**Proteus mirabilis dxs, 1-deoxy-D-xylulose-5-phosphate synthase**

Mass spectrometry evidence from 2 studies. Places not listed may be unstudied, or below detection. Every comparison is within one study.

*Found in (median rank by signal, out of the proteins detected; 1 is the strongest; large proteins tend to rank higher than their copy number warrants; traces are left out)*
cultured cells: rank 400 of 1700 (1 study)
biofilm (Proteus mirabilis with Escherichia coli with Enterococcus faecalis): rank 850 of 5700 (1 study)
biofilm (Proteus mirabilis with Escherichia coli): rank 840 of 5300 (1 study)
biofilm (Proteus mirabilis with Enterococcus faecalis): rank 860 of 5000 (1 study)